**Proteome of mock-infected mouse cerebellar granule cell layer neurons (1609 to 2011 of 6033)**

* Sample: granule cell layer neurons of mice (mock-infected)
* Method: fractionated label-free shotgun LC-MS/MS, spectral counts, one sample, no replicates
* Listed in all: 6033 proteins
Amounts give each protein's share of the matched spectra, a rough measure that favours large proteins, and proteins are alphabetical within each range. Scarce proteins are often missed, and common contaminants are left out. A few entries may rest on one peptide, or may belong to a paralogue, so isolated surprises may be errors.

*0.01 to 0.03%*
Gene name	Protein id
Aars2	Q14CH7
Aarsd1	Q3THG9
Abcd3	P55096
Abcf2	Q99LE6
Abcf3	Q8K268
Abhd12	Q99LR1
Acot2	Q9QYR9
Acsl1	P41216
Acsl3	Q9CZW4
Acsl4	Q9QUJ7
Acsl6	Q91WC3
Adam22	Q9R1V6
Adk	P55264
Adnp	Q9Z103
Adrm1	Q9JKV1
Adss2	P46664
Agap1	Q8BXK8
Ago2	Q8CJG0
Agpat3	Q9D517
Ak3	Q9WTP7
Akap8	Q9DBR0
Akr1b1	P45376
Akt1	P31750
Alcam	Q61490
Aldh3a2	P47740
Anp32b	Q9EST5
Anxa1	P10107
Aprt	P08030
Arf4	P61750
Arfgap1	Q9EPJ9
Arfgap2	Q99K28
Arfgef2	A2A5R2
Arglu1	Q3UL36
Arl8a	Q8VEH3
Arpc4	P59999
Asap2	Q7SIG6
Asph	Q8BSY0
Aspscr1	Q8VBT9
Asrgl1	Q8C0M9
Astn1	Q61137
Astn2	Q80Z10
Atat1	Q8K341
Atl2	Q6PA06
Atp13a1	Q9EPE9
Atp5me	Q06185
Atp5mf	P56135
Atxn2	O70305
Bckdha	P50136
Bcl7a/Bcl7b/Bcl7c	Q9CXE2
Bcr	Q6PAJ1
Brd3	Q8K2F0
Brd7	O88665
Btf3l4	Q9CQH7
Cab39	Q06138
Calb2	Q08331
CALM_MOUSE	CALM_MOUSE
Camsap3	Q80VC9
Capns1	O88456
Caskin1	Q6P9K8
Ccdc22	Q9JIG7
Cd47	Q61735
Cd81	P35762
Cdc16	Q8R349
Cdc40	Q9DC48
Cdc42bpa	Q3UU96
Cdc73	Q8JZM7
Cdk11b	P24788
Cdkn1b	P46414
Cdv3	Q4VAA2
Celf4	Q7TSY6
Chmp5	Q9D7S9
Ciapin1	Q8WTY4
Cisd1	Q91WS0
Clint1	Q99KN9
Clptm1	Q8VBZ3
Cnbp	P53996
Cops6	O88545
Cpsf3	Q9QXK7
Crnkl1	P63154
Cryz	P47199
Cryzl1	Q921W4
Csk	P41241
Cstf1	Q99LC2
Ctc1	Q5SUQ9
Cwc15	Q9JHS9
Cxadr	P97792
Cyb5a	P56395
Cyp51a1	Q8K0C4
Dbt	P53395
Ddi2	A2ADY9
Ddx18	Q8K363
Ddx50	Q99MJ9
Dhx57	Q6P5D3
Diaph1	O08808
Dkc1	Q9ESX5
Dnajc10	Q9DC23
Dnajc11	Q5U458
Dnajc3	Q91YW3
Drg2	Q9QXB9
Eci1	P42125
Eef1a2	P62631
Efl1	Q8C0D5
Egfr	Q01279
Ehmt1	Q5DW34
Eif1ax	Q8BMJ3
Eif2a	Q8BJW6
Eif2b4	Q61749
Eif2b5	Q8CHW4
Eif6	O55135
Elavl4	Q61701
Eloc	P83940
Emd	O08579
Eml4	Q3UMY5
Evl	P70429
Ewsr1	Q61545
Exoc2	Q9D4H1
Exoc6b	A6H5Z3
Exog	Q8C163
Fads1	Q920L1
Fam120c	Q8C3F2
Fdft1	P53798
Fkbp15	Q6P9Q6
Fkbp1a	P26883
Fmnl2	A2APV2
Fnbp1l	Q8K012
Fut8	Q9WTS2
Fxr2	Q9WVR4
Fyn	P39688
Gaa	P70699
Gab1	Q9QYY0
Gabbr1	Q9WV18
Gak	Q99KY4
Gclc	P97494
Gdpd1	Q9CRY7
Gemin5	Q8BX17
Gfpt1	P47856
Gga1	Q8R0H9
Gid8	Q9D7M1
Gmds	Q8K0C9
Gnb4	P29387
Gng2	P63213
Gnl1	P36916
Golga4	Q91VW5
Golga5	Q9QYE6
Gorasp2	Q99JX3
Grb2	Q60631
Grin2b	Q01097
Grm3	Q9QYS2
Grpel1	Q99LP6
Gsk3a	Q2NL51
Gstm5	P48774
Gsto1	O09131
Guk1	Q64520
H2bc12/H2bc21	Q8CGP1
H2bu2/H2bc26	Q9D2U9
Hbs1l	Q69ZS7
Hectd3	Q3U487
Hibadh	Q99L13
Hmox2	O70252
Hsd17b12	O70503
Hsdl2	Q2TPA8
Hspa14	Q99M31
Hspa1a/Hspa1b/Hspa1l	Q61696
Hspa2	P17156
Iars2	Q8BIJ6
Impdh1	P50096
Inpp1	P49442
Ints4	Q8CIM8
Iqgap2	Q3UQ44
Ist1	Q9CX00
Itga6	Q61739
Iws1	Q8C1D8
Jup	Q02257
Kazn	Q69ZS8
Kctd12	Q6WVG3
Kdm4b	Q91VY5
Kdm5b	Q80Y84
Kif5a	P33175
Kpna1	Q60960
Larp4b	Q6A0A2
Lbr	Q3U9G9
Lgmn	O89017
Lrba	Q9ESE1
Lrrc40	Q9CRC8
Lzic	Q8K3C3
Mab21l1	O70299
Mad1l1	Q9WTX8
Magohb/Magoh	Q9CQL1
Map1s	Q8C052
Map2k4	P47809
Mapk3	Q63844
Mat2a	Q3THS6
Me2	Q99KE1
Mecr	Q9DCS3
Metap1	Q8BP48
MFAP1_MOUSE	MFAP1_MOUSE
Mical3	Q8CJ19
Mmut	P16332
Mndal	D0QMC3
Mpp3	O88910
Mrps27	Q8BK72
Mtus2	Q3UHD3
Mvp	Q9EQK5
Myg1	Q9JK81
Myh14	Q6URW6
Myt1	Q8CFC2
Naa25	Q8BWZ3
Nat10	Q8K224
Naxe	Q8K4Z3
Nceh1	Q8BLF1
Ncln	Q8VCM8
Ncor1	Q60974
Ndufa12	Q7TMF3
Ndufb9	Q9CQJ8
Negr1	Q80Z24
Nipsnap1	O55125
Nisch	Q80TM9
Nrbp1	Q99J45
Ntrk2	P15209
Nudt10/Nudt11/Nudt3	P0C027
Ociad1	Q9CRD0
Oxr1	Q4KMM3
Pafah1b3	Q61205
Palm	Q9Z0P4
Pax6	P63015
Pcif1	P59114
Pck2	Q8BH04
Pcnp	Q6P8I4
Pdhx	Q8BKZ9
Pdlim5	Q8CI51
Pdxdc1	Q99K01
Pgam5	Q8BX10
Pgm2l1	Q8CAA7
Phf2	Q9WTU0
Phpt1	Q9DAK9
Pip4k2b	Q80XI4
Pkn1	P70268
Plxnc1	Q9QZC2
Pmpcb	Q9CXT8
Pnkp	Q9JLV6
Polr2d	Q9D7M8
Ppa2	Q91VM9
Ppil1	Q9D0W5
Ppm1b	P36993
Ppp1r8	Q8R3G1
Ppp2r5c	Q60996
Ppp2r5e	Q61151
Ppp4r1	Q8K2V1
Ppp4r3a	Q6P2K6
Ppp6r2	Q8R3Q2
Ppp6r3	Q922D4
Ppwd1	Q8CEC6
Prdm8	Q8BZ97
Prdx3	P20108
Prepl	Q8C167
Prpf40b	Q80W14
Prpsap2	Q8R574
Psmb3	Q9R1P1
Psmd9	Q9CR00
Ptcd3	Q14C51
Ptk7	Q8BKG3
Ptprf	A2A8L5
Pum1	Q80U78
Pycr2	Q922Q4
Pycr3	Q9DCC4
Q91V76	Q91V76
Qrich1	Q3UA37
Rab18	P35293
Rab5b	P61021
Rad50	P70388
Rae1	Q8C570
Rai1	Q61818
Rap1b	Q99JI6
Rapgef2	Q8CHG7
Rb1cc1	Q9ESK9
Rbbp6	P97868
Rbbp7	Q60973
Rbm12	Q8R4X3
Rbm17	Q8JZX4
Rbm22	Q8BHS3
Rbm26	Q6NZN0
Rbm8a	Q9CWZ3
Reep2	Q8VCD6
Rhot1	Q8BG51
Rlbp1	Q9Z275
Rnps1	Q99M28
Rpa3	Q9CQ71
Rpap3	Q9D706
Rpl10	Q6ZWV3
Rpl15	Q9CZM2
Rpl32	P62911
Rpl35	Q6ZWV7
Rpl37a	P61514
Rps20	P60867
Rps25	P62852
Rptor	Q8K4Q0
Rsu1	Q01730
RtcA	Q9D7H3
Rundc3a	O08576
Ryr2	E9Q401
Saal1	Q9D2C2
Sacs	Q9JLC8
Sap18	O55128
Sar1a	P36536
Sar1b	Q9CQC9
Sbds	P70122
Scamp1	Q8K021
Sel1l	Q9Z2G6
Senp7	Q8BUH8
Sestd1	Q80UK0
Setd2	E9Q5F9
Sfxn3	Q91V61
Sgta	Q8BJU0
Sh3kbp1	Q8R550
Shank2	Q80Z38
Shmt1	P50431
Sirt2	Q8VDQ8
Slc1a2	P43006
Slc25a11	Q9CR62
Slc25a18	Q9DB41
Slc25a22	Q9D6M3
Slc4a4	O88343
Smap	Q9R0P4
Smarcb1	Q9Z0H3
Snca	O55042
Snx12	O70493
Snx27	Q3UHD6
Snx30	Q8CE50
Sod2	P09671
Spats2	Q8K1N4
Spcs2	Q9CYN2
Spen	Q62504
Sptb	P15508
Srbd1	Q497V5
Sri	Q6P069
Srm	Q64674
Srrm1	Q52KI8
Stk24/Stk25	Q99KH8
Strn	O55106
Stx7	O70439
Stx8	O88983
Stxbp5	Q8K400
Surf4	Q64310
Tceal5	Q8CCT4
Tecpr1	Q80VP0
Terf2ip	Q91VL8
Tfip11	Q9ERA6
Thumpd1	Q99J36
Tia1	P52912
Timm44	O35857
Timm50	Q9D880
Tm9sf2	P58021
Tmsb4x	P20065
Tnks1bp1	P58871
Tnpo2	Q99LG2
Tomm34	Q9CYG7
Top3b	Q9Z321
Tpd52l2	Q9CYZ2
Tppp3	Q9CRB6
Trappc3	O55013
Trim24	Q64127
Tsc2	Q61037
Tsg101	Q61187
Ttl	P38585
Tuba1b	P05213
Tubg1/Tubg2	P83887
Txn2	P97493
Uba5	Q8VE47
Ube2n	P61089
Ubr3	Q5U430
Ubxn1	Q922Y1
Unc13a	Q4KUS2
Uqcrh	P99028
Usp10	P52479
Usp19	Q3UJD6
Vac14	Q80WQ2
Vapb	Q9QY76
Virma	A2AIV2
Vps13c	Q8BX70
Vps16	Q920Q4
Vps18	Q8R307
Vps25	Q9CQ80
Vps45	P97390
Vsnl1	P62761
Vwa5a	Q99KC8
Wasf1	Q8R5H6
Wdr11	Q8K1X1
Wdr5	P61965
Wdr77	Q99J09
Wdr82	Q8BFQ4
Wipi2	Q80W47
Wnk2	Q3UH66
Wrnip1	Q91XU0
Xrn1	P97789
Ybx3	Q9JKB3
Yes1	Q04736
Yme1l1	O88967
Zc2hc1a	Q8BJH1
Zc3h11a	Q6NZF1
Zc3h14	Q8BJ05
Zic2	Q62520
Zmym3	Q9JLM4
Zzef1	Q5SSH7